== Mus musculus Ybx1 – Y-box-binding protein 1 [P62960] (entries 1 to 274 of 548) ==

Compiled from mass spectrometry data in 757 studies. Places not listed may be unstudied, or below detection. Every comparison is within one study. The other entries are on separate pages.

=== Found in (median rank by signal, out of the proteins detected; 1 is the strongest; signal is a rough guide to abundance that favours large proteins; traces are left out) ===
induced regulatory T cells [#39 of 3800 (1 study)]
pancreatic cancer organoids [#53 of 5100 (1 study)]
orthotopic ovarian tumor [#28 of 930 (1 study)]
MEF cells [#84 of 5100 (1 study)]
CGR8 cells [#99 of 6000 (1 study)]
small cell lung cancer cells [#100 of 5700 (1 study)]
IMG microglial cells [#130 of 7700 (2 studies, 120 to 140)]
mast cells [#130 of 6600 (1 study)]
osteoclasts [#100 of 3400 (1 study)]
kidney abscess (Mus musculus with Staphylococcus aureus) [#82 of 2100 (1 study)]
lung adenocarcinoma cells [#140 of 5500 (1 study)]
lung tumor-derived cells [#83 of 1800 (1 study)]
cancer-associated fibroblasts [#140 of 5500 (1 study)]
BV-2 cells [#150 of 6000 (5 studies, 90 to 360)]
blood progenitor cells [#180 of 8300 (1 study)]
pancreatic cancer cells [#180 of 7100 (1 study)]
cardiac endothelial cells [#97 of 2100 (1 study)]
RAW264.7 cells (Mus musculus with Streptococcus suis) [#110 of 2800 (1 study)]
CD8+ T cells [#170 of 6100 (14 studies, middle half 130 to 380)]
Pfa1 cells [#140 of 4100 (1 study)]
kidney medullary cells [#150 of 4200 (1 study)]
kidney cortex [#96 of 1800 (1 study)]
posterior presomitic mesoderm [#200 of 7400 (1 study)]
BMA3.1A7 cells [#180 of 5500 (1 study)]
pre-B cells [#130 of 3000 (2 studies, 63 to 200)]
preCFU-E bone marrow progenitors [#160 of 4400 (1 study)]
leukemia stem cells [#190 of 6100 (2 studies, 160 to 220)]
cortical cultures [#130 of 2700 (2 studies, 12 to 250)]
abscess interface (Mus musculus with Staphylococcus aureus) [#120 of 2200 (1 study)]
Hoxb8 progenitor cells [#180 of 4800 (1 study)]
ML-1 cells [#220 of 7000 (1 study)]
intestinal organoids [#180 of 4600 (3 studies, 140 to 450)]
NCU10K cells [#160 of 3600 (1 study)]
MPC3 cells [#140 of 2500 (1 study)]
hepatoma cells [#260 of 8600 (1 study)]
C2C12 myoblasts [#120 of 1700 (1 study)]
anterior presomitic mesoderm [#250 of 7500 (1 study)]
head [#220 of 5800 (1 study)]
cytotoxic T cells [#250 of 6600 (5 studies, 140 to 310)]
immortalized bone marrow-derived macrophages [#200 of 4400 (5 studies, 57 to 480)]
tenocytes [#240 of 6200 (1 study)]
MutuDC cells [#250 of 6400 (1 study)]
renal proximal tubule cells [#140 of 2000 (1 study)]
embryo [#230 of 5400 (2 studies, 170 to 290)]
naive CD8+ T cells [#220 of 4700 (2 studies, 120 to 320)]
Ba/F3 cells [#230 of 4900 (3 studies, 130 to 530)]
C2C12 cells [#250 of 6100 (2 studies, 200 to 300)]
Neuro-2a cells [#230 of 5200 (4 studies, 97 to 1200)]
muscle satellite cells [#170 of 2700 (1 study)]
bone marrow monocytes [#220 of 4100 (1 study)]
macrophages [#250 of 5500 (2 studies, 180 to 320)]
KP-1 cells [#210 of 3600 (1 study)]
cerebral microvessels [#170 of 2300 (1 study)]
cortical neurons [#260 of 5500 (7 studies, 52 to 1300)]
somites [#310 of 7500 (1 study)]
AML cells [#270 of 5600 (1 study)]
Paneth cells (Mus musculus with Salmonella enterica) [#250 of 4600 (1 study)]
liver-recruited macrophages [#250 of 4600 (1 study)]
neuroblastoma tumor [#340 of 8200 (2 studies, 160 to 520)]
embryonic fibroblasts [#260 of 4800 (26 studies, middle half 170 to 500)]
glomerular endothelial cells [#240 of 4000 (1 study)]
cardiac outflow tract [#310 of 6200 (1 study)]
preMegE bone marrow progenitors [#260 of 4200 (1 study)]
AML12 cells [#250 of 4100 (3 studies, 140 to 580)]
pluripotent stem cells [#330 of 7000 (1 study)]
mIMCD-3 cells [#290 of 5100 (2 studies, 210 to 360)]
hippocampal neurons [#370 of 8000 (1 study)]
NIH-3T3 cells [#290 of 4900 (7 studies, 75 to 1100)]
Paneth cells [#290 of 4600 (1 study)]
calvarial osteoblasts [#300 of 4800 (1 study)]
natural killer cells [#300 of 4600 (2 studies, 220 to 370)]
CLU177 cells [#280 of 4100 (1 study)]
Pfa1 embryonic fibroblasts [#190 of 1900 (1 study)]
KPK cells [#270 of 3700 (1 study)]
hematopoietic stem cells [#180 of 1500 (3 studies, 64 to 850)]
blastocyst [#300 of 4200 (5 studies, 210 to 760)]
retinal progenitor cells [#320 of 4700 (1 study)]
embryonic stem cells [#330 of 5000 (24 studies, middle half 220 to 570)]
granulosa cells [#270 of 3200 (1 study)]
Renca cells [#150 of 920 (1 study)]
pancreatic epithelial cells [#360 of 5400 (1 study)]
peritoneal macrophages [#400 of 6800 (1 study)]
3T3-L1 adipocytes [#270 of 3000 (1 study)]
cecum [#320 of 4200 (1 study)]
iKras PDAC cells [#350 of 5100 (1 study)]
intestinal epithelial cells [#430 of 7300 (1 study)]
TtT/GF cells [#220 of 2000 (1 study)]
colon (Mus musculus with Citrobacter rodentium) [#350 of 4700 (1 study)]
primary myoblasts [#370 of 5000 (2 studies, 360 to 370)]
neural stem cells [#310 of 3600 (4 studies, 210 to 750)]
blood myeloid cells [#410 of 6000 (1 study)]
cortical GFP-negative cells [#340 of 3900 (2 studies, 270 to 410)]
bone marrow pro/pre-B cells [#350 of 4200 (1 study)]
RAW264.7 cells [#340 of 3800 (6 studies, 150 to 570)]
hematopoietic progenitor cells [#450 of 6600 (1 study)]
peritoneal exudate cells [#380 of 4700 (1 study)]
gastruloids [#400 of 5000 (1 study)]
Hepa 1-6 cells [#440 of 6100 (2 studies, 420 to 460)]
activated B cells [#500 of 7800 (2 studies, 71 to 930)]
cultured microglia [#480 of 7000 (1 study)]
back skin [#350 of 3600 (1 study)]
J774A.1 cells (Mus musculus with Mycobacterium smegmatis) [#120 of 430 (1 study)]
colon crypt stem cells [#240 of 1600 (1 study)]
T cells [#420 of 5100 (4 studies, 150 to 2100)]
cortical cultures (Mus musculus with Human alphaherpesvirus 1) [#380 of 4100 (1 study)]
diaphragm [#470 of 6100 (1 study)]
colon absorptive progenitor cells [#250 of 1600 (1 study)]
immortalized macrophages [#360 of 3400 (2 studies, 240 to 470)]
colonic mucus [#240 of 1500 (1 study)]
bone marrow-derived macrophages (Mus musculus with Mycobacterium avium) [#280 of 2100 (1 study)]
colon tuft cells [#180 of 830 (1 study)]
mammary tumor cells [#330 of 2800 (2 studies, 190 to 460)]
bEnd.3 cells [#450 of 5300 (2 studies, 280 to 630)]
lymph node T cells [#530 of 7000 (1 study)]
LM3 cells [#480 of 5800 (1 study)]
neural progenitor cells [#310 of 2400 (3 studies, 230 to 400)]
cortical projection neurons [#250 of 1400 (1 study)]
pericytes [#470 of 5000 (1 study)]
colon secretory progenitor cells [#220 of 1100 (1 study)]
activated splenocytes [#480 of 5000 (1 study)]
RIL-175 cells [#300 of 1900 (1 study)]
J774A.1 cells [#380 of 3200 (2 studies, 200 to 560)]
GT1-7 cells [#410 of 3700 (1 study)]
inhibitory forebrain neurons [#420 of 3800 (1 study)]
round spermatids [#540 of 6100 (2 studies, 200 to 880)]
lineage-negative bone marrow cells [#440 of 4000 (1 study)]
sublingual gland [#430 of 3900 (1 study)]
intestine [#610 of 7600 (3 studies, 550 to 660)]
γδT17 cells [#540 of 6100 (1 study)]
primary hepatocytes [#500 of 4900 (2 studies, 240 to 760)]
fetal liver HSPCs [#440 of 3800 (1 study)]
mesangial cells [#450 of 3500 (1 study)]
podocytes [#450 of 3500 (1 study)]
bone marrow-derived macrophages [#460 of 3600 (13 studies, middle half 380 to 840)]
tail tendon [#370 of 2300 (1 study)]
pancreatic islets [#650 of 7000 (4 studies, 480 to 1100)]
colon enterocytes [#310 of 1500 (1 study)]
gonadal white adipocytes [#700 of 7600 (1 study)]
muscle stem cells [#610 of 5900 (2 studies, 240 to 990)]
marginal zone B cells [#560 of 4900 (1 study)]
splenic marginal zone B cells [#570 of 4900 (1 study)]
Hoxb8-derived macrophages [#590 of 5100 (2 studies, 560 to 610)]
activated T cells [#390 of 2300 (1 study)]
ovary [#690 of 6900 (2 studies, 340 to 1000)]
Th2 cells [#710 of 7200 (2 studies, 310 to 1100)]
C2C12 myotubes [#510 of 3700 (4 studies, 280 to 890)]
MII oocytes [#610 of 5200 (2 studies, 390 to 840)]
late 1-cell embryo [#620 of 5200 (2 studies, 270 to 960)]
fibroblasts [#690 of 6400 (2 studies, 260 to 1100)]
spleen [#680 of 6100 (13 studies, middle half 490 to 940)]
spinal cord macrophages [#800 of 8400 (1 study)]
alveolar type 2 cells [#540 of 3700 (1 study)]
splenic red pulp macrophages [#700 of 6400 (1 study)]
Y1 cells [#520 of 3400 (1 study)]
colon [#510 of 3300 (12 studies, middle half 400 to 580)]
dorsal root ganglion [#790 of 7900 (3 studies, 470 to 1500)]
activated CD4+ T cells [#610 of 4600 (2 studies, 470 to 750)]
glomerulus [#640 of 5100 (4 studies, 520 to 2700)]
proximal colon [#690 of 5900 (1 study)]
embryonic cerebral cortex [#700 of 6200 (2 studies, 690 to 720)]
spleen T cells [#530 of 3300 (1 study)]
splenic CD4+ T cells [#380 of 1700 (1 study)]
primary neurons [#650 of 5000 (2 studies, 460 to 840)]
hepatocytes [#670 of 5300 (4 studies, 110 to 1600)]
thymus [#810 of 7800 (3 studies, 400 to 1200)]
pancreas [#490 of 2700 (5 studies, 150 to 540)]
E0771 cells [#730 of 6000 (1 study)]
distal colon [#730 of 6000 (1 study)]
LSK hematopoietic stem and progenitor cells [#370 of 1500 (1 study)]
oocytes and preimplantation embryos [#500 of 2600 (1 study)]
CD4+ T cells [#790 of 6600 (8 studies, middle half 410 to 1100)]
forebrain excitatory neurons [#670 of 4700 (1 study)]
spleen B cells [#760 of 5900 (2 studies, 740 to 770)]
peritoneal mast cells [#700 of 4700 (1 study)]
embryo head [#880 of 7400 (1 study)]
thoracic aorta [#680 of 4400 (2 studies, 200 to 1200)]
lung tumor [#740 of 5000 (2 studies, 120 to 1400)]
left ventricle [#730 of 4900 (4 studies, 490 to 980)]
skin fibroblasts [#770 of 5400 (1 study)]
neocortex [#750 of 5100 (1 study)]
right ventricle [#740 of 4900 (3 studies, 510 to 970)]
small intestine epithelium [#700 of 4200 (2 studies, 150 to 1200)]
T-cell blasts [#700 of 4100 (1 study)]
B16 cells [#830 of 5600 (1 study)]
Hoxb8-derived neutrophils [#700 of 3900 (1 study)]
heart infarct border zone [#600 of 2900 (1 study)]
cone photoreceptors [#380 of 1100 (1 study)]
embryonic heart ventricle [#250 of 500 (1 study)]
muscle-tendon junction [#660 of 3400 (1 study)]
lung neutrophils [#760 of 4200 (1 study)]
spermatogonia [#910 of 5900 (2 studies, 780 to 1000)]
skin [#620 of 2700 (3 studies, 450 to 1500)]
circle of Willis [#750 of 4000 (1 study)]
reprogrammed hepatocytes [#740 of 3800 (1 study)]
bone marrow-derived dendritic cells [#650 of 2900 (2 studies, 300 to 990)]
spinal cord neural stem cells [#900 of 5400 (1 study)]
MC3T3 cells [#270 of 480 (1 study)]
LLC cells [#930 of 5500 (1 study)]
rod photoreceptors [#420 of 1100 (1 study)]
Th17 cells [#870 of 4600 (2 studies, 420 to 1300)]
intestinal juice [#250 of 360 (1 study)]
B cells [#1100 of 6500 (3 studies, 610 to 1500)]
heart left ventricle [#700 of 2900 (5 studies, 590 to 3300)]
liver sinusoidal endothelial cells [#1100 of 6500 (1 study)]
left atrium [#980 of 5500 (1 study)]
bone marrow inflammatory monocytes [#1100 of 6700 (1 study)]
late 2-cell embryo [#960 of 5200 (2 studies, 450 to 1500)]
sciatic nerve [#1100 of 6400 (5 studies, 600 to 1500)]
microglia [#1000 of 5600 (10 studies, middle half 750 to 1400)]
ileum [#540 of 1600 (3 studies, 500 to 670)]
intestinal dendritic cells [#320 of 580 (1 study)]
lymph node fibroblastic reticular cells [#710 of 2800 (1 study)]
liver [#910 of 4500 (91 studies, middle half 680 to 1200)]
colon epithelium (Mus musculus with Citrobacter rodentium) [#1100 of 6300 (1 study)]
bone marrow neutrophils [#880 of 4000 (3 studies, 600 to 1300)]
bone marrow [#930 of 4400 (4 studies, 430 to 3000)]
soleus muscle [#860 of 3800 (4 studies, 490 to 1500)]
nucleus pulposus [#920 of 4300 (1 study)]
liver endothelial cells [#900 of 4100 (1 study)]
kidney [#990 of 4800 (24 studies, middle half 510 to 1300)]
pulmonary artery smooth muscle cells [#680 of 2200 (1 study)]
EpH4 cells [#620 of 1800 (1 study)]
small intestine [#1100 of 6000 (2 studies, 630 to 1600)]
testis [#1100 of 5500 (8 studies, middle half 920 to 1600)]
retina [#990 of 4500 (12 studies, middle half 740 to 1100)]
kidney glomerulus [#1400 of 8800 (1 study)]
cortical thymic epithelial cells [#820 of 2900 (1 study)]
epididymal white adipose tissue [#1000 of 4600 (4 studies, 530 to 2600)]
skeletal muscle fibers [#620 of 1700 (2 studies, 370 to 860)]
kidney tubules [#1200 of 6100 (2 studies, 820 to 1500)]
right atrium [#1100 of 5500 (1 study)]
cortico-hippocampal neurons [#960 of 3800 (1 study)]
skeletal muscle [#920 of 3500 (12 studies, middle half 700 to 1100)]
brown adipose tissue [#850 of 3000 (8 studies, middle half 690 to 940)]
ileum (Mus musculus with Schistosoma mansoni) [#520 of 1100 (1 study)]
reticulocytes [#720 of 2000 (1 study)]
aortic arch [#720 of 1900 (2 studies, 430 to 1000)]
triceps brachii muscle [#730 of 2000 (1 study)]
gastrocnemius muscle [#970 of 3400 (4 studies, 900 to 1100)]
colon epithelial cells [#1100 of 4700 (5 studies, 170 to 2100)]
morula [#820 of 2400 (4 studies, 370 to 1200)]
lung [#1200 of 5400 (20 studies, middle half 640 to 1500)]
visceral adipose tissue [#1300 of 6300 (2 studies, 700 to 2000)]
muscle [#990 of 3500 (2 studies, 430 to 1600)]
brain endothelial cells [#1100 of 4300 (5 studies, 680 to 2200)]
heart [#1000 of 3500 (32 studies, middle half 620 to 1400)]
neural retina [#1400 of 6200 (2 studies, 450 to 2300)]
cerebellum [#1400 of 6000 (8 studies, middle half 1000 to 2200)]
preosteoclasts [#1300 of 5600 (1 study)]
spinal cord stem cell cultures [#1300 of 4900 (1 study)]
prostate [#1000 of 3100 (2 studies, 930 to 1100)]
tendon [#1100 of 3600 (1 study)]
trachea [#620 of 1100 (1 study)]
stomach [#1600 of 7700 (3 studies, 910 to 3300)]
submandibular gland [#1200 of 3900 (1 study)]
oocytes [#960 of 2600 (6 studies, 300 to 1100)]
dorsal root ganglion macrophages [#830 of 1900 (1 study)]
cultured hippocampal neurons [#1300 of 4400 (1 study)]
kidney (Mus musculus with Mouse kidney parvovirus) [#890 of 2100 (1 study)]
lens [#1100 of 3100 (2 studies, 1000 to 1100)]
tibialis anterior muscle [#1100 of 3000 (1 study)]
naive CD4+ T cells [#1200 of 3500 (4 studies, 570 to 2300)]
spermatocytes [#1600 of 7000 (1 study)]
B16-F10 cells [#1700 of 7400 (1 study)]
astrocytes [#1600 of 6800 (2 studies, 620 to 2700)]
alveolar macrophages [#1300 of 4000 (1 study)]
monocytic MDSCs [#870 of 1900 (1 study)]
blood plasma [#1000 of 2400 (1 study)]
feces [#640 of 990 (1 study)]
MIN6 cells [#1500 of 5600 (2 studies, 770 to 2300)]
aortic root [#1000 of 2400 (1 study)]
bone marrow-derived dendritic cells (Mus musculus with Murine coronavirus) [#1000 of 2600 (1 study)]
cochlea [#750 of 1300 (1 study)]
olfactory bulb [#1500 of 5200 (2 studies, 740 to 2300)]